**Triticum aestivum WSSI-2 – Starch synthase 1, chloroplastic/amyloplastic**

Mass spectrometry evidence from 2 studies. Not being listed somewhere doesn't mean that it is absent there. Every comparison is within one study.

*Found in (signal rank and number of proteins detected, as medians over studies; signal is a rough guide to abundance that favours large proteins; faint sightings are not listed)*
- leaf | #580 of 4100 (1 study)
- root | #4100 of 6100 (1 study)

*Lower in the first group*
- drought (20% PEG-6000, 8 days) vs control — leaves of hydroponically grown wheat seedlings (cultivar Leningradskaya 6) — 1.5× (n=3)